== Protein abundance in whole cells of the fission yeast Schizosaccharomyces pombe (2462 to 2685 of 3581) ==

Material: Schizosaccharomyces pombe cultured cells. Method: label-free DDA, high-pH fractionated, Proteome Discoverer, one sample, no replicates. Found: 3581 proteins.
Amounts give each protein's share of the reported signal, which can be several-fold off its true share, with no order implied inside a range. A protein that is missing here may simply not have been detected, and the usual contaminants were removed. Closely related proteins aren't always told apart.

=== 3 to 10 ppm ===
Gene name	Protein id	Description
abc1	Q92337	ATP-binding cassette transporter abc1
abh1	O60066	tRNA demethylase abh1
adn2	O94619	Adhesion defective protein 2
alg14	O14199	UDP-N-acetylglucosamine transferase subunit alg14
alp7	Q9URY2	Microtubule protein alp7
are2	Q9UU82	Probable sterol O-acyltransferase 2
atf1	P52890	Transcription factor atf1
atg43	O13709	Mitophagy receptor atg43
bxi1	O74888	Bax inhibitor 1
chr2	O94486	Chitin synthase regulatory factor 2
cif1	O59792	Calnexin-independence factor 1
cis4	Q9HGQ3	Probable zinc transporter cis4
cmk2	O42844	Calcium/calmodulin-dependent protein kinase type II
cnd1	O94679	Condensin complex subunit 1
cog2	O59705	Conserved oligomeric Golgi complex subunit 2
coq10	Q9USM9	Coenzyme Q-binding protein coq10, mitochondrial
coq9	O13850	Ubiquinone biosynthesis protein coq9, mitochondrial
cox13	O74471	Cytochrome c oxidase subunit 13, mitochondrial
crk1	Q12126	Serine/threonine-protein kinase crk1
csl4	O59821	Exosome complex component csl4
csn1	O94308	COP9 signalosome complex subunit 1
csn12	O13873	Protein CSN12 homolog
csn2	Q9HFR0	COP9 signalosome complex subunit 2
cue3	O74485	CUE domain-containing protein 3
cul3	Q09760	Cullin-3
cut9	P41889	Anaphase-promoting complex subunit cut9
cwf12	O74370	Pre-mRNA-splicing factor cwf12
cwf15	P78794	Pre-mRNA-splicing factor cwf15
cwf19	Q09909	Pre-mRNA-splicing factor cwf19
cwf2	P87126	Pre-mRNA-splicing factor cwf2
cyp6	Q9UUE4	Peptidyl-prolyl cis-trans isomerase cyp6
cyp7	O42941	Peptidylprolyl isomerase cyp7
cyp8	Q09928	Peptidyl-prolyl cis-trans isomerase cyp8
dao1	Q9Y7N4	D-amino-acid oxidase
dbr1	O13765	Lariat debranching enzyme
dpm3	O94633	Dolichol-phosphate mannosyltransferase subunit 3
dsc3	Q9HE10	DSC E3 ubiquitin ligase complex subunit 3
dus2	O74731	tRNA-dihydrouridine(20) synthase [NAD(P)+]
elp6	O74385	Elongator complex protein 6 homolog
emi5	Q10440	Succinate dehydrogenase assembly factor 2, mitochondrial
fbp1	P09202	Fructose-1,6-bisphosphatase
fcf2	O42877	rRNA-processing protein fcf2
fet4	Q9HFE1	Low-affinity iron/zinc ion transport protein fet4
gid8	Q10446	GID complex subunit 8
git5	Q10282	Guanine nucleotide-binding protein subunit beta
git7	O59709	Glucose-insensitive transcription protein 7
gms1	P87041	UDP-galactose transporter
gup1	Q09758	Membrane-bound O-acyltransferase gup1
gut2	O14400	Glycerol-3-phosphate dehydrogenase, mitochondrial
gyp1	O59737	GTPase-activating protein gyp1
gyp51	Q10496	GTPase activating protein Gyp51
hap5	P79007	Transcriptional activator hap5
hat1	Q9UTM7	Histone acetyltransferase type B catalytic subunit
hbs1	O74774	Elongation factor 1 alpha-like protein
hem14	Q10062	Protoporphyrinogen oxidase
hnt3	O74859	Aprataxin-like protein
iec3	O94704	INO80 complex subunit 3
iec5	B8Y7Y5	INO80 complex subunit 5
ies2	O14210	INO80 complex subunit 2
ins1	Q9Y7R5	INSIG family protein
ism1	Q9USL3	Isoleucine--tRNA ligase, mitochondrial
jac1	Q9UTL6	J-type co-chaperone jac1, mitochondrial
jmj4	O94606	JmjC domain-containing protein 4
klp9	Q1MTQ7	Kinesin-like motor protein 9
kti12	Q9P7V4	Protein kti12
las1	O42936	Pre-rRNA-processing protein las1
mcm10	O42709	DNA replication licensing factor mcm10
mde1	Q9HE08	Methylthioribulose-1-phosphate dehydratase
med10	P87310	Mediator of RNA polymerase II transcription subunit 10
mfs1	O74952	Phenylalanine--tRNA ligase, mitochondrial
mgm101	O14354	Mitochondrial genome maintenance protein mgm101
mor2	Q9HDV6	Cell polarity protein mor2
mrp20	Q09727	Large ribosomal subunit protein uL23m
mrp51	O42855	Small ribosomal subunit protein bS1m
mrpl10	Q9Y7M5	Large ribosomal subunit protein uL15m
mrpl20	O94723	Large ribosomal subunit protein mL58
mrpl28	O14181	Large ribosomal subunit protein mL40
mrps12	O14182	Small ribosomal subunit protein uS12m
mrps17	Q9UUB0	Small ribosomal subunit protein uS17m
mrps8	O74956	Small ribosomal subunit protein uS8m
msc1	Q9UT79	Multicopy suppressor of chk1 protein 1
mse1	Q9HDX9	Glutamate--tRNA ligase, mitochondrial
msh1	O13921	MutS protein homolog 1
mug143	P87133	Meiotically up-regulated gene 143 protein
mug182	O13725	NAD(P)H-hydrate epimerase
mug89	Q1MTQ5	Phospholipid-transporting ATPase accessory subunit mug89
myo3	O14157	Myosin type-2 heavy chain 2
nte1	Q9USJ4	Lysophospholipase NTE1
nvj2	O94464	Nucleus-vacuole junction protein 2
P10599ups	P10599ups	Thioredoxin (Chain 2-105, N-terminal His tag)- Homo sapiens (Human)
pac2	Q10294	cAMP-independent regulatory protein pac2
pbr1	O13822	Uncharacterized oxidoreductase pbr1
pch1	O74627	Cyclin pch1
pex13	O14136	Peroxisomal membrane protein pex13
pex32	O59807	Peroxisomal membrane protein pex32
pop1	Q9UTA4	Ribonucleases P/MRP protein subunit pop1
ppk13	Q10078	Serine/threonine-protein kinase ppk13
ppk5	Q09815	Serine/threonine-protein kinase ppk5
ppk9	O13945	Protein kinase domain-containing protein ppk9
prp31	O42904	Pre-mRNA-processing factor 31
pxr1	Q9URX9	Protein pxr1
rad15	P26659	General transcription and DNA repair factor IIH helicase subunit XPD
rad2	P39750	Flap endonuclease 1
rad31	P79064	DNA damage tolerance protein rad31
rbk1	O60116	Ribokinase
rex4	O94375	RNA exonuclease 4
rga6	O43027	Probable Rho-GTPase-activating protein 6
rhp51	P36601	DNA repair protein rhp51
ric1	O42656	Guanine nucleotide exchange factor subunit ric1
rlc1	Q9UUG5	Myosin regulatory light chain 1
rrg1	P40389	Protein-lysine N-methyltransferase rrg1
rrp14n	O14279	Ribosomal RNA-processing protein 14-N
rrp43	Q10205	Exosome complex component rrp43
rsd1	O13845	RNA-binding protein rsd1
rtt109	Q9Y7Y5	Histone acetyltransferase rtt109
sap62	Q9P7L8	Pre-mRNA-splicing factor sap62
sed5	O13644	Integral membrane protein sed5
sen54	O74908	Probable tRNA-splicing endonuclease subunit sen54
sgd1	O13971	Suppressor of glycerol defect protein 1
sgm1	Q9Y7Y1	Protein sgm1
sif2	O74446	Sad1-interacting factor 2
slx9	Q9C0Z3	Ribosome biogenesis protein slx9
sog2	O94294	Leucine-rich repeat-containing protein sog2
SPAC11D3.14c	Q10093	Uncharacterized protein C11D3.14c
SPAC12B10.01c	Q10435	Probable ubiquitin fusion degradation protein C12B10.01c
SPAC13G6.05c	Q09784	Uncharacterized protein C13G6.05c
SPAC13G7.11	Q10275	Uncharacterized protein C13G7.11
SPAC14C4.07	O13714	Uncharacterized membrane protein C14C4.07
SPAC1565.02c	Q9P3B1	Putative Rho GTPase-activating protein C1565.02c
SPAC15A10.06	O13726	Uncharacterized Na(+)/H(+) antiporter C15A10.06
SPAC167.07c	Q1K9C4	Probable E3 ubiquitin protein ligase C167.07c
SPAC1687.04	O94450	UPF0616 protein C1687.04
SPAC16C9.05	Q09819	Uncharacterized protein C16C9.05
SPAC16E8.08	O13743	Uncharacterized protein C16E8.08
SPAC18G6.01c	Q10102	Uncharacterized protein C18G6.01c
SPAC1A6.02	O13856	Uncharacterized WD repeat-containing protein C1A6.02
SPAC1B3.09c	O13874	Uncharacterized NOC2 family protein C1B3.09c
SPAC22H12.03	O94437	Abhydrolase domain-containing protein C22H12.03
SPAC23D3.03c	Q09844	TBC domain-containing protein C23D3.03c
SPAC23H3.12c	O13942	Uncharacterized protein C23H3.12c
SPAC23H3.15c	P78890	Uncharacterized protein C23H3.15c
SPAC24B11.07c	Q09894	Uncharacterized protein C24B11.07c
SPAC25B8.05	Q9UTB3	Putative tRNA pseudouridine synthase C25B8.05
SPAC29B12.11c	O14032	UPF0664 stress-induced protein C29B12.11c
SPAC2F7.07c	Q09698	Uncharacterized protein C2F7.07c
SPAC3A12.08	P87124	Uncharacterized protein C3A12.08
SPAC3C7.13c	O14137	Probable glucose-6-phosphate 1-dehydrogenase C7.13c
SPAC3F10.06c	Q10181	Uncharacterized protein C3F10.06c
SPAC3F10.08c	Q10183	Uncharacterized protein C3F10.08c
SPAC3H5.08c	Q6LA54	Uncharacterized WD repeat-containing protein C3H5.08c
SPAC4A8.06c	O14158	AB hydrolase superfamily protein C4A8.06c
SPAC4G8.08	Q09834	Uncharacterized mitochondrial carrier C4G8.08
SPAC4G8.09	Q09828	Putative leucine--tRNA ligase, mitochondrial
SPAC4G9.04c	Q10237	Uncharacterized protein C4G9.04c
SPAC521.04c	Q9P7B3	Putative cation exchanger C521.04c
SPAC589.05c	Q9HDZ9	Queuosine 5'-phosphate N-glycosylase/hydrolase
SPAC5H10.01	Q09674	Putative hydro-lyase C5H10.01
SPAC607.07c	Q9US11	Uncharacterized protein C607.07c
SPAC631.02	Q9HGP4	Bromodomain-containing protein C631.02
SPAC637.03	O94440	Uncharacterized protein C637.03
SPAC644.07	Q9P6Q3	Probable mitochondrial chaperone bcs1
SPAC683.02c	Q9HFF2	Uncharacterized protein C683.02c
SPAC824.04	Q9UT39	Uncharacterized WD repeat-containing protein C824.04
SPAC8E11.05c	O42882	Uncharacterized protein C8E11.05c
SPAC977.05c	Q9P7U4	VEL1-related protein AC977.05c
SPBC106.12c	Q9URV0	Uncharacterized RNA-binding protein C106.12c
SPBC106.19	Q10340	Uncharacterized protein C106.19
SPBC1271.03c	O94336	Uncharacterized FCP1 homology domain-containing protein C1271.03c
SPBC1683.04	Q9P6J6	Putative beta-glucosidase
SPBC16A3.14	O42919	Small ribosomal subunit protein mS43
SPBC1709.16c	O74741	4,5-DOPA dioxygenase extradiol-like protein
SPBC18H10.16	O60146	Uncharacterized transporter C18H10.16
SPBC18H10.20c	O60150	Uncharacterized protein C18H10.20c
SPBC21C3.10c	Q9P7L3	2,5-diamino-6-ribosylamino-4(3H)-pyrimidinone 5'-phosphate reductase
SPBC21C3.19	Q9P7K6	SDO1-like protein C21C3.19
SPBC25H2.03	P87145	Protein VAC14 homolog
SPBC30D10.09c	O14355	Uncharacterized membrane protein C30D10.09c
SPBC3B8.04c	O59712	Uncharacterized transporter C3B8.04c
SPBC4.02c	Q9USS8	Uncharacterized protein C4.02c
SPBC4C3.09	O43062	Uncharacterized protein C4C3.09
SPBC800.14c	Q9C0W5	Uncharacterized mitochondrial membrane protein C800.14c
SPBC83.13	P78763	Uncharacterized mitochondrial carrier C83.13
SPBC839.02	Q8WZK5	Putative arrestin-related trafficking adapter SPBC839.02
SPBP16F5.06	Q9HFE6	Uncharacterized RNA-binding protein P16F5.06
SPBP23A10.17	G2TRQ4	Uncharacterized protein P23A10.17
SPCC1020.05	O59759	Uncharacterized protein C1020.05
SPCC162.01c	O74418	U4/U6.U5 tri-snRNP-associated protein 3-like protein C162.01c
SPCC1672.09	O74430	Probable lipase C1672.09
SPCC16C4.04	O74449	Uncharacterized protein C16C4.04
SPCC1919.12c	O94479	Vacuolar membrane protease
SPCC285.14	O74501	Uncharacterized protein CC285.14
SPCC757.04	O74915	Uncharacterized transcriptional regulatory protein C757.04
SPCC965.12	O59832	Uncharacterized dipeptidase C965.12
SPCC970.08	O74561	Uncharacterized inositol polyphosphate kinase C970.08
spd2	G2TRL7	S-phase delaying protein 2
spp2	O74761	DNA primase large subunit
spt2	O94714	Protein spt2
ssl1	O74995	General transcription and DNA repair factor IIH subunit ssl1
ssu72	O42868	RNA polymerase II subunit A C-terminal domain phosphatase ssu72
str2	O94607	Siderophore iron transporter 2
swi6	P40381	Chromatin-associated protein swi6
tam13	G2TRQ0	Uncharacterized protein tam13
tco89	O74428	Target of rapamycin complex 1 subunit tco89
tfb1	O13745	General transcription and DNA repair factor IIH subunit tfb1
tfb5	Q9HDW3	General transcription and DNA repair factor IIH subunit tfb5
tnr3	P41888	Thiamine pyrophosphokinase
trm734	Q9USZ0	tRNA (34-2'-O)-methyltransferase regulator trm734
trs20	Q9USZ5	Transport protein particle 20 kDa subunit
tsc2	Q9UUG9	Tuberous sclerosis 2 protein homolog
tvp15	O14223	Golgi apparatus membrane protein tvp15
tyw3	Q9UTA5	tRNA wybutosine-synthesizing protein 3
ubc14	Q9UTN8	Ubiquitin-conjugating enzyme E2 14
ubp7	Q9P7S5	Probable ubiquitin carboxyl-terminal hydrolase 7
ucp12	O94536	Putative ATP-dependent RNA helicase ucp12
ups1	P87214	Uroporphyrinogen-III synthase
use1	O13785	Protein transport protein use1
utp16	O94259	U3 small nucleolar RNA-associated protein 16
vam6	O13955	Vacuolar morphogenesis protein 6
vma7	O43046	V-type proton ATPase subunit F
vps901	O74396	Vacuolar protein sorting-associated protein vps901
vts1	O13703	Vacuolar protein sorting-associated protein vts1
yih1	O13997	Protein IMPACT homolog
yos1	O13825	Protein transport protein yos1
zrg17	O14329	Probable zinc transporter zrg17